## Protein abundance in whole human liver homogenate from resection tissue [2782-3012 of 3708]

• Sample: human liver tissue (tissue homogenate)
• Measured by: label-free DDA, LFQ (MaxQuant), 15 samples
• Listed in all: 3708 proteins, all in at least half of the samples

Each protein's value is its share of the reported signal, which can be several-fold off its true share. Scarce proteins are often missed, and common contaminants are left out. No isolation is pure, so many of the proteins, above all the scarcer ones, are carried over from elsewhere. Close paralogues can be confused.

| rank | gene name | name | amount (ppm) | seen in | annotated in |
| --- | --- | --- | --- | --- | --- |
| 2782 | MRPL38 | Large ribosomal subunit protein mL38 | 9.7 | 15/15 | mitochondrion |
| 2783 | TMEM30A | Cell cycle control protein 50A | 9.7 | 14/15 | membrane and cell membrane |
| 2784 | HDGFL2 | Hepatoma-derived growth factor-related protein 2 | 9.7 | 15/15 | nucleus and cytoplasm |
| 2785 | FBXO7 | F-box only protein 7 | 9.7 | 15/15 | cytoplasm and nucleus |
| 2786 | RPS6KA3 | Ribosomal protein S6 kinase alpha-3 | 9.6 | 15/15 | nucleus and cytoplasm |
| 2787 | TBC1D15 | TBC1 domain family member 15 | 9.6 | 15/15 | cytoplasm |
| 2788 | CTNNBL1 | Beta-catenin-like protein 1 | 9.6 | 15/15 | nucleus and cytoplasm |
| 2789 | SEH1L | Nucleoporin SEH1 | 9.6 | 15/15 | chromosome and centromere |
| 2790 | TK2 | Thymidine kinase 2, mitochondrial | 9.6 | 15/15 | mitochondrion |
| 2791 | TMEM176B | Transmembrane protein 176B | 9.6 | 13/15 | nucleus |
| 2792 | TIPRL | TIP41-like protein | 9.6 | 15/15 | cytoplasm |
| 2793 | CPB2 | Carboxypeptidase B2 | 9.6 | 15/15 | secreted |
| 2794 | ANXA9 | Annexin A9 | 9.5 | 15/15 |  |
| 2795 | TMEM70 | Transmembrane protein 70, mitochondrial | 9.5 | 13/15 | mitochondrion |
| 2796 | TUBB8/TUBB8B | Tubulin beta-8 chain | 9.5 | 10/15 | cytoplasm and cytoskeleton |
| 2797 | GIMAP5 | GTPase IMAP family member 5 | 9.5 | 15/15 | lysosome and endosome |
| 2798 | DENND10/DENND10P1 | DENN domain-containing protein 10 | 9.5 | 15/15 | late endosome |
| 2799 | MICOS13 | MICOS complex subunit MIC13 | 9.5 | 13/15 | mitochondrion |
| 2800 | TCAF1 | TRPM8 channel-associated factor 1 | 9.4 | 15/15 | cell membrane |
| 2801 | HBA2 |  | 9.4 | 8/15 |  |
| 2802 | GIPC2 | PDZ domain-containing protein GIPC2 | 9.4 | 15/15 | cytoplasm |
| 2803 | TMEM208 | Transmembrane protein 208 | 9.3 | 15/15 | endoplasmic reticulum |
| 2804 | ZZEF1 | Zinc finger ZZ-type and EF-hand domain-containing protein 1 | 9.3 | 14/15 |  |
| 2805 | HIP1R | Huntingtin-interacting protein 1-related protein | 9.3 | 15/15 | cytoplasm and perinuclear region |
| 2806 | CTNNA2 | Catenin alpha-2 | 9.3 | 15/15 | cell membrane and cytoplasm |
| 2807 | PAXX | Protein PAXX | 9.3 | 15/15 | nucleus and chromosome |
| 2808 | ABLIM3 | Actin-binding LIM protein 3 | 9.3 | 15/15 | cytoplasm |
| 2809 | TOR1A | Torsin-1A | 9.3 | 14/15 | endoplasmic reticulum and nucleus |
| 2810 | LEMD2 | LEM domain-containing protein 2 | 9.3 | 15/15 | nucleus and cytoplasm |
| 2811 | GFER | FAD-linked sulfhydryl oxidase ALR | 9.3 | 15/15 | mitochondrion and cytoplasm |
| 2812 | SIGLEC1 | Sialoadhesin | 9.3 | 15/15 | cell membrane and secreted |
| 2813 | TPD52L1 | Tumor protein D53 | 9.3 | 11/15 |  |
| 2814 | IGHV4-59/IGHV4-61/IGHV4-34/… | Immunoglobulin heavy variable 4-59 | 9.2 | 10/15 | secreted and cell membrane |
| 2815 | SRSF5 | Serine/arginine-rich splicing factor 5 | 9.2 | 15/15 | nucleus |
| 2816 | TMEM82 | Transmembrane protein 82 | 9.2 | 11/15 | membrane |
| 2817 | TMX4 | Thioredoxin-related transmembrane protein 4 | 9.2 | 15/15 | nucleus and endoplasmic reticulum |
| 2818 | GNAO1 | Guanine nucleotide-binding protein G(o) subunit alpha | 9.2 | 15/15 | cell membrane and membrane |
| 2819 | ANGPTL6 | Angiopoietin-related protein 6 | 9.2 | 14/15 | secreted |
| 2820 | MRPL19 | Large ribosomal subunit protein bL19m | 9.2 | 15/15 | mitochondrion |
| 2821 | RABEP1 | Rab GTPase-binding effector protein 1 | 9.2 | 14/15 | cytoplasm and early endosome |
| 2822 | FUNDC2 | FUN14 domain-containing protein 2 | 9.2 | 14/15 | mitochondrion and nucleus |
| 2823 | KGD4 | Alpha-ketoglutarate dehydrogenase component 4 | 9.1 | 15/15 | mitochondrion |
| 2824 | F11 | Coagulation factor XI | 9.1 | 14/15 | secreted |
| 2825 | DYNC1LI1 | Cytoplasmic dynein 1 light intermediate chain 1 | 9.1 | 15/15 | cytoplasm and chromosome |
| 2826 | IRF3 | Interferon regulatory factor 3 | 9.1 | 15/15 | cytoplasm and nucleus |
| 2827 | ATL2 | Atlastin-2 | 9.1 | 15/15 | endoplasmic reticulum |
| 2828 | TPSAB1/TPSB2 | Tryptase alpha/beta-1 | 9.1 | 11/15 | secreted |
| 2829 | SORL1 | Sortilin-related receptor | 9.1 | 12/15 | Golgi and endosome membrane |
| 2830 | HAX1 | HCLS1-associated protein X-1 | 9.1 | 15/15 | mitochondrion and endoplasmic reticulum |
| 2831 | PGP | Glycerol-3-phosphate phosphatase | 9.1 | 15/15 |  |
| 2832 | L3HYPDH | Trans-3-hydroxy-L-proline dehydratase | 9.1 | 15/15 |  |
| 2833 | UBTF | Nucleolar transcription factor 1 | 9.1 | 15/15 | nucleus and nucleolus |
| 2834 | HLA-DPB1 | HLA class II histocompatibility antigen, DP beta 1 chain | 9 | 12/15 | cell membrane and endoplasmic reticulum |
| 2835 | KYAT1 | Kynurenine--oxoglutarate transaminase 1 | 9 | 15/15 | cytoplasm and cytosol |
| 2836 | PSIP1 | PC4 and SFRS1-interacting protein | 9 | 12/15 | nucleus |
| 2837 | LIMA1 | LIM domain and actin-binding protein 1 | 9 | 15/15 | cytoplasm and cell junction |
| 2838 | SLC3A2 | Amino acid transporter heavy chain SLC3A2 | 9 | 15/15 | apical cell membrane and cell membrane |
| 2839 | ATP11C | Phospholipid-transporting ATPase IG | 9 | 15/15 | cell membrane and endoplasmic reticulum |
| 2840 | ITGA2B | Integrin alpha-IIb | 9 | 14/15 | membrane |
| 2841 | COQ3 | Ubiquinone biosynthesis O-methyltransferase, mitochondrial | 9 | 15/15 | mitochondrion |
| 2842 | PPAT | Amidophosphoribosyltransferase | 9 | 15/15 |  |
| 2843 | HERC4 | Probable E3 ubiquitin-protein ligase HERC4 | 9 | 15/15 | cytoplasm and cytosol |
| 2844 | PITHD1 | PITH domain-containing protein 1 | 9 | 15/15 | cytoplasm |
| 2845 | PCYT1A | Choline-phosphate cytidylyltransferase A | 9 | 15/15 | cytoplasm and cytosol |
| 2846 | ENSA | Alpha-endosulfine | 9 | 15/15 | cytoplasm |
| 2847 | ATG7 | Ubiquitin-like modifier-activating enzyme ATG7 | 9 | 15/15 | cytoplasm and preautophagosomal structure |
| 2848 | TSPAN8 | Tetraspanin-8 | 9 | 14/15 | cell membrane |
| 2849 | SEPTIN6 | Septin-6 | 8.9 | 12/15 | cytoplasm and cytoskeleton |
| 2850 | RAP1A | Ras-related protein Rap-1A | 8.9 | 11/15 | cell membrane and cytoplasm |
| 2851 | MRPL23 | Large ribosomal subunit protein uL23m | 8.9 | 15/15 | mitochondrion |
| 2852 | CLIC2 | Chloride intracellular channel protein 2 | 8.9 | 15/15 | cytoplasm and membrane |
| 2853 | HDAC1 | Histone deacetylase 1 | 8.9 | 14/15 | nucleus |
| 2854 | VPS45 | Vacuolar protein sorting-associated protein 45 | 8.9 | 15/15 | Golgi and endosome membrane |
| 2855 | ASPN | Asporin | 8.8 | 14/15 | secreted and extracellular space |
| 2856 | PRPF6 | Pre-mRNA-processing factor 6 | 8.8 | 14/15 | nucleus and nucleoplasm |
| 2857 | EIF2B3 | Translation initiation factor eIF2B subunit gamma | 8.8 | 15/15 | cytoplasm and cytosol |
| 2858 | STXBP3 | Syntaxin-binding protein 3 | 8.8 | 15/15 | cytoplasm and cytosol |
| 2859 | MAPRE1 | Microtubule-associated protein RP/EB family member 1 | 8.8 | 15/15 | cytoplasm and cytoskeleton |
| 2860 | FAAH | Fatty-acid amide hydrolase 1 | 8.8 | 14/15 | endomembrane system and cytoplasm |
| 2861 | FKBP15 | FK506-binding protein 15 | 8.8 | 15/15 | cytoplasm and cell projection |
| 2862 | E9PAM4 | Phosphatidylinositol 4-kinase type 2 | 8.8 | 15/15 |  |
| 2863 | TATDN1 | Deoxyribonuclease TATDN1 | 8.8 | 14/15 | nucleus |
| 2864 | EIF2A | Eukaryotic translation initiation factor 2A | 8.8 | 15/15 |  |
| 2865 | ARFGAP2 | ADP-ribosylation factor GTPase-activating protein 2 | 8.8 | 14/15 | cytoplasm and Golgi |
| 2866 | SNX18 | Sorting nexin-18 | 8.8 | 15/15 | endomembrane system and endosome membrane |
| 2867 | ALPL | Alkaline phosphatase, tissue-nonspecific isozyme | 8.8 | 15/15 | cell membrane and extracellular vesicle membrane |
| 2868 | HMGB3 | High mobility group protein B3 | 8.8 | 15/15 | nucleus and chromosome |
| 2869 | WDR44 | WD repeat-containing protein 44 | 8.8 | 14/15 | cytoplasm and cytosol |
| 2870 | VPS36 | Vacuolar protein-sorting-associated protein 36 | 8.7 | 15/15 | cytoplasm and endosome |
| 2871 | RRAS | Ras-related protein R-Ras | 8.7 | 15/15 | cell membrane |
| 2872 | TOMM5 | Mitochondrial import receptor subunit TOM5 homolog | 8.7 | 15/15 | mitochondrion |
| 2873 | YIF1A | Protein YIF1A | 8.7 | 15/15 | endoplasmic reticulum and Golgi |
| 2874 | NUBPL | Iron-sulfur cluster transfer protein NUBPL | 8.7 | 13/15 | mitochondrion |
| 2875 | MAN1A1 | Mannosyl-oligosaccharide 1,2-alpha-mannosidase IA | 8.7 | 15/15 | Golgi |
| 2876 | EPB41L5 | Band 4.1-like protein 5 | 8.7 | 15/15 | cytoplasm and cell junction |
| 2877 | LSM3 | U6 snRNA-associated Sm-like protein LSm3 | 8.7 | 15/15 | nucleus |
| 2878 | CIAO2A | Cytosolic iron-sulfur assembly component 2A | 8.7 | 12/15 | cytoplasm |
| 2879 | MOCS2 | Molybdopterin synthase catalytic subunit | 8.7 | 15/15 | cytoplasm and cytosol |
| 2880 | IFIT3 | Interferon-induced protein with tetratricopeptide repeats 3 | 8.7 | 15/15 | cytoplasm and mitochondrion |
| 2881 | HSPBP1 | Hsp70-binding protein 1 | 8.7 | 15/15 |  |
| 2882 | ATP6V1F | V-type proton ATPase subunit F | 8.7 | 15/15 | cytoplasmic vesicle and secretory vesicle |
| 2883 | GCA | Grancalcin | 8.7 | 15/15 | cytoplasm and cytoplasmic granule membrane |
| 2884 | LARP4 | La-related protein 4 | 8.7 | 11/15 | cytoplasm and stress granule |
| 2885 | PLXNB1 | Plexin-B1 | 8.7 | 15/15 | cell membrane and secreted |
| 2886 | ADPGK | ADP-dependent glucokinase | 8.7 | 15/15 | secreted |
| 2887 | SUGCT | Succinyl-CoA:glutarate CoA-transferase | 8.7 | 15/15 | mitochondrion |
| 2888 | FBXO22 | F-box only protein 22 | 8.6 | 15/15 | cytoplasm and nucleus |
| 2889 | PTPRC | Receptor-type tyrosine-protein phosphatase C | 8.6 | 15/15 | cell membrane and membrane raft |
| 2890 | HMGA1 | High mobility group protein HMG-I/HMG-Y | 8.6 | 15/15 | nucleus and chromosome |
| 2891 | MAP7 | Ensconsin | 8.6 | 15/15 | cytoplasm and perinuclear region |
| 2892 | ABCD4 | Lysosomal cobalamin transporter ABCD4 | 8.6 | 15/15 | endoplasmic reticulum and lysosome |
| 2893 | EDEM3 | ER degradation-enhancing alpha-mannosidase-like protein 3 | 8.6 | 10/15 | endoplasmic reticulum |
| 2894 | MRPS2 | Small ribosomal subunit protein uS2m | 8.6 | 14/15 | mitochondrion |
| 2895 | RMND1 | Required for meiotic nuclear division protein 1 homolog | 8.6 | 15/15 | mitochondrion |
| 2896 | OGT | UDP-N-acetylglucosamine--peptide N-acetylglucosaminyltransferase 110 kDa subunit | 8.6 | 14/15 | nucleus and cytoplasm |
| 2897 | RDH5 | Retinol dehydrogenase 5 | 8.6 | 15/15 | endoplasmic reticulum |
| 2898 | ADD3 | Gamma-adducin | 8.6 | 15/15 | cytoplasm and cytoskeleton |
| 2899 | PIN4 | Peptidyl-prolyl cis-trans isomerase NIMA-interacting 4 | 8.5 | 15/15 | nucleus and nucleolus |
| 2900 | COMTD1 | Catechol O-methyltransferase domain-containing protein 1 | 8.5 | 13/15 | membrane |
| 2901 | RHOB | Rho-related GTP-binding protein RhoB | 8.5 | 15/15 | late endosome membrane and cell membrane |
| 2902 | LARS2 | Leucine--tRNA ligase, mitochondrial | 8.5 | 15/15 | mitochondrion |
| 2903 | ANKRD13A | Ankyrin repeat domain-containing protein 13A | 8.5 | 14/15 | cell membrane and late endosome |
| 2904 | ACSL4 | Long-chain-fatty-acid--CoA ligase 4 | 8.5 | 15/15 | mitochondrion and peroxisome |
| 2905 | ATXN2 | Ataxin-2 | 8.5 | 11/15 | cytoplasm |
| 2906 | PDCD4 | Programmed cell death protein 4 | 8.5 | 15/15 | nucleus and cytoplasm |
| 2907 | OAS3 | 2'-5'-oligoadenylate synthase 3 | 8.5 | 15/15 | cytoplasm and nucleus |
| 2908 | C1RL | Complement C1r subcomponent-like protein | 8.5 | 15/15 | secreted |
| 2909 | ACTR10 | Actin-related protein 10 | 8.5 | 15/15 | cytoplasm and cytoskeleton |
| 2910 | SKIC8 | Superkiller complex protein 8 | 8.5 | 15/15 | nucleus and cytoplasm |
| 2911 | CCDC25 | Coiled-coil domain-containing protein 25 | 8.4 | 13/15 | cell membrane and endomembrane system |
| 2912 | LSM4 | U6 snRNA-associated Sm-like protein LSm4 | 8.4 | 15/15 | nucleus |
| 2913 | HSCB | Iron-sulfur cluster co-chaperone protein HscB | 8.4 | 15/15 | cytoplasm and mitochondrion |
| 2914 | CD9 | CD9 antigen | 8.4 | 14/15 | cell membrane and membrane |
| 2915 | MTREX | Exosome RNA helicase MTR4 | 8.4 | 15/15 | nucleus and nucleoplasm |
| 2916 | CNPY3 | Protein canopy homolog 3 | 8.4 | 15/15 | endoplasmic reticulum |
| 2917 | NAA10 | N-alpha-acetyltransferase 10 | 8.4 | 15/15 | cytoplasm and nucleus |
| 2918 | ESRP2 | Epithelial splicing regulatory protein 2 | 8.4 | 15/15 | nucleus |
| 2919 | PLCG2 | 1-phosphatidylinositol 4,5-bisphosphate phosphodiesterase gamma-2 | 8.4 | 14/15 | membrane raft |
| 2920 | PGPEP1 | Pyroglutamyl-peptidase 1 | 8.4 | 15/15 | cytoplasm |
| 2921 | PIP4K2B | Phosphatidylinositol 5-phosphate 4-kinase type-2 beta | 8.3 | 15/15 | endoplasmic reticulum and cell membrane |
| 2922 | OCLN | Occludin | 8.3 | 15/15 | cell membrane and cell junction |
| 2923 | FAM3C | Protein FAM3C | 8.3 | 14/15 | secreted and cytoplasmic vesicle |
| 2924 | RAP1GDS1 | Rap1 GTPase-GDP dissociation stimulator 1 | 8.3 | 15/15 | cytoplasm and cytosol |
| 2925 | DHX29 | ATP-dependent RNA helicase DHX29 | 8.3 | 15/15 | cytoplasm |
| 2926 | TMEM245 | Transmembrane protein 245 | 8.2 | 15/15 | membrane |
| 2927 | ATXN10 | Ataxin-10 | 8.2 | 15/15 | cytoplasm and perinuclear region |
| 2928 | NOS3 | Nitric oxide synthase 3 | 8.2 | 15/15 | cell membrane and membrane |
| 2929 | SEPTIN10 | Septin-10 | 8.2 | 15/15 | cytoplasm and cytoskeleton |
| 2930 | RALGAPB | Ral GTPase-activating protein subunit beta | 8.2 | 15/15 |  |
| 2931 | DDX23 | Probable ATP-dependent RNA helicase DDX23 | 8.2 | 15/15 | nucleus and chromosome |
| 2932 | CA14 | Carbonic anhydrase 14 | 8.2 | 15/15 | membrane |
| 2933 | TRIOBP | TRIO and F-actin-binding protein | 8.1 | 11/15 | nucleus and cytoplasm |
| 2934 | KPNA4 | Importin subunit alpha-3 | 8.1 | 15/15 | cytoplasm and nucleus |
| 2935 | LGALS9 | Galectin-9 | 8.1 | 15/15 | cytoplasm and nucleus |
| 2936 | SNRNP40 | U5 small nuclear ribonucleoprotein 40 kDa protein | 8.1 | 15/15 | nucleus |
| 2937 | AAMDC | Mth938 domain-containing protein | 8.1 | 13/15 | cytoplasm |
| 2938 | RIC8A | Chaperone Ric-8A | 8.1 | 15/15 | cytoplasm and cell cortex |
| 2939 | DSG2 | Desmoglein-2 | 8.1 | 15/15 | cell membrane and cell junction |
| 2940 | TBC1D8B | TBC1 domain family member 8B | 8.1 | 14/15 | cytoplasm and cytosol |
| 2941 | SRSF9 | Serine/arginine-rich splicing factor 9 | 8.1 | 15/15 | nucleus |
| 2942 | AKT2 | RAC-beta serine/threonine-protein kinase | 8 | 15/15 | cytoplasm and nucleus |
| 2943 | SLC30A7 | Zinc transporter 7 | 8 | 14/15 | Golgi and cytoplasmic vesicle |
| 2944 | MRPL58 | Large ribosomal subunit protein mL62 | 8 | 12/15 | mitochondrion |
| 2945 | ZFR | Zinc finger RNA-binding protein | 8 | 15/15 | nucleus and cytoplasm |
| 2946 | HABP2 | Factor VII-activating protease | 8 | 13/15 | secreted |
| 2947 | SOWAHC | Ankyrin repeat domain-containing protein SOWAHC | 8 | 14/15 |  |
| 2948 | GAPVD1 | GTPase-activating protein and VPS9 domain-containing protein 1 | 8 | 15/15 | membrane and endosome |
| 2949 | RPA2 | Replication protein A 32 kDa subunit | 8 | 14/15 | nucleus and pml body |
| 2950 | PPM1B | Protein phosphatase 1B | 8 | 14/15 | cytoplasm and cytosol |
| 2951 | PEX11A | Peroxisomal membrane protein 11A | 8 | 11/15 | peroxisome |
| 2952 | ERGIC3 | Endoplasmic reticulum-Golgi intermediate compartment protein 3 | 8 | 15/15 | endoplasmic reticulum and Golgi |
| 2953 | CARM1 | Histone-arginine methyltransferase CARM1 | 8 | 14/15 | nucleus and cytoplasm |
| 2954 | NTPCR | Cancer-related nucleoside-triphosphatase | 8 | 15/15 |  |
| 2955 | DYNC1LI2 | Cytoplasmic dynein 1 light intermediate chain 2 | 8 | 15/15 | cytoplasm and cytoskeleton |
| 2956 | WDR81 | WD repeat-containing protein 81 | 8 | 15/15 | early endosome membrane and late endosome membrane |
| 2957 | ADAM10 | Disintegrin and metalloproteinase domain-containing protein 10 | 8 | 15/15 | cell membrane and Golgi |
| 2958 | H1-3 | Histone H1.3 | 7.9 | 13/15 | nucleus and chromosome |
| 2959 | CRYAB | Alpha-crystallin B chain | 7.9 | 15/15 | cytoplasm and nucleus |
| 2960 | CD74 | HLA class II histocompatibility antigen gamma chain | 7.9 | 14/15 | cell membrane and endoplasmic reticulum |
| 2961 | FYCO1 | FYVE and coiled-coil domain-containing protein 1 | 7.9 | 15/15 | cytoplasmic vesicle and autophagosome |
| 2962 | ECM1 | Extracellular matrix protein 1 | 7.9 | 15/15 | secreted and extracellular space |
| 2963 | SLC27A4 | Long-chain fatty acid transport protein 4 | 7.9 | 13/15 | endoplasmic reticulum |
| 2964 | TAPBPL | Tapasin-related protein | 7.9 | 15/15 | cell membrane and endoplasmic reticulum |
| 2965 | MOB1A/MOB1B | MOB kinase activator 1A | 7.9 | 15/15 |  |
| 2966 | AGFG1 | Arf-GAP domain and FG repeat-containing protein 1 | 7.9 | 15/15 | nucleus and cytoplasmic vesicle |
| 2967 | PF4/PF4V1 | Platelet factor 4 | 7.9 | 11/15 | secreted |
| 2968 | TSG101 | Tumor susceptibility gene 101 protein | 7.9 | 15/15 | cytoplasm and early endosome membrane |
| 2969 | HOOK1 | Protein Hook homolog 1 | 7.9 | 13/15 | cytoplasm and cytoskeleton |
| 2970 | CEPT1 | Choline/ethanolaminephosphotransferase 1 | 7.8 | 15/15 | endoplasmic reticulum and nucleus |
| 2971 | FIBP | Acidic fibroblast growth factor intracellular-binding protein | 7.8 | 14/15 | nucleus and endomembrane system |
| 2972 | NUP85 | Nuclear pore complex protein Nup85 | 7.8 | 15/15 | nucleus and nuclear pore complex |
| 2973 | OXLD1 | Oxidoreductase-like domain-containing protein 1 | 7.8 | 15/15 |  |
| 2974 | TRIM21 | E3 ubiquitin-protein ligase TRIM21 | 7.8 | 15/15 | cytoplasm and cytoplasmic vesicle |
| 2975 | SLC29A1 | Equilibrative nucleoside transporter 1 | 7.8 | 15/15 | basolateral cell membrane and apical cell membrane |
| 2976 | CES3 | Carboxylesterase 3 | 7.8 | 14/15 | endoplasmic reticulum |
| 2977 | PIP4K2A | Phosphatidylinositol 5-phosphate 4-kinase type-2 alpha | 7.8 | 15/15 | cell membrane and nucleus |
| 2978 | KRAS | GTPase KRas | 7.8 | 14/15 | cell membrane and endomembrane system |
| 2979 | SH3GLB1 | Endophilin-B1 | 7.8 | 15/15 | cytoplasm and Golgi |
| 2980 | MOCOS | Molybdenum cofactor sulfurase | 7.8 | 15/15 |  |
| 2981 | SRRM1 | Serine/arginine repetitive matrix protein 1 | 7.8 | 15/15 | nucleus |
| 2982 | OXR1 | Oxidation resistance protein 1 | 7.7 | 15/15 | mitochondrion |
| 2983 | PHF5A | PHD finger-like domain-containing protein 5A | 7.7 | 15/15 | nucleus |
| 2984 | DPM3 | Dolichol-phosphate mannosyltransferase subunit 3 | 7.7 | 9/15 | endoplasmic reticulum |
| 2985 | NCBP1 | Nuclear cap-binding protein subunit 1 | 7.7 | 15/15 | nucleus and cytoplasm |
| 2986 | EML3 | Echinoderm microtubule-associated protein-like 3 | 7.7 | 15/15 | cytoplasm and cytoskeleton |
| 2987 | UBL5 | Ubiquitin-like protein 5 | 7.7 | 13/15 | cytoplasm and nucleus |
| 2988 | RUFY1 | RUN and FYVE domain-containing protein 1 | 7.7 | 14/15 | early endosome membrane |
| 2989 | TAP2 | Antigen peptide transporter 2 | 7.6 | 14/15 | endoplasmic reticulum |
| 2990 | MIOS | GATOR2 complex protein MIOS | 7.6 | 15/15 | lysosome |
| 2991 | CUTC | Copper homeostasis protein cutC homolog | 7.6 | 15/15 | cytoplasm and nucleus |
| 2992 | APOM | Apolipoprotein M | 7.6 | 14/15 | secreted |
| 2993 | HCCS | Holocytochrome c-type synthase | 7.6 | 15/15 | mitochondrion and membrane |
| 2994 | MRPS14 | Small ribosomal subunit protein uS14m | 7.6 | 15/15 | mitochondrion |
| 2995 | ARHGEF12 | Rho guanine nucleotide exchange factor 12 | 7.6 | 15/15 | cytoplasm and membrane |
| 2996 | PSPC1 | Paraspeckle component 1 | 7.5 | 15/15 | nucleus and nucleolus |
| 2997 | MRPL49 | Large ribosomal subunit protein mL49 | 7.5 | 14/15 | mitochondrion |
| 2998 | NDUFAB1 | Acyl carrier protein, mitochondrial | 7.5 | 13/15 | mitochondrion |
| 2999 | SLC25A24 | Mitochondrial adenyl nucleotide antiporter SLC25A24 | 7.5 | 15/15 | mitochondrion |
| 3000 | NPL | N-acetylneuraminate lyase | 7.5 | 15/15 | cytoplasm |
| 3001 | HCFC1 | Host cell factor 1 | 7.5 | 15/15 | cytoplasm and nucleus |
| 3002 | MRPL4 | Large ribosomal subunit protein uL4m | 7.5 | 15/15 | mitochondrion |
| 3003 | BCHE | Cholinesterase | 7.5 | 15/15 | secreted |
| 3004 | DTYMK | Thymidylate kinase | 7.4 | 15/15 |  |
| 3005 | DOCK7 | Dedicator of cytokinesis protein 7 | 7.4 | 14/15 | cell projection and axon |
| 3006 | PPP6R3 | Serine/threonine-protein phosphatase 6 regulatory subunit 3 | 7.4 | 15/15 | cytoplasm and nucleus |
| 3007 | FAM98B | Protein FAM98B | 7.4 | 15/15 | nucleus and cytoplasm |
| 3008 | EPDR1 | Mammalian ependymin-related protein 1 | 7.4 | 15/15 | lysosome and secreted |
| 3009 | TCEA3 | Transcription elongation factor A protein 3 | 7.4 | 15/15 | nucleus |
| 3010 | RNF185 | E3 ubiquitin-protein ligase RNF185 | 7.4 | 12/15 | mitochondrion and endoplasmic reticulum |
| 3011 | YIPF5 | Protein YIPF5 | 7.4 | 14/15 | endoplasmic reticulum and Golgi |
| 3012 | OXA1L | Mitochondrial inner membrane protein OXA1L | 7.4 | 13/15 | mitochondrion |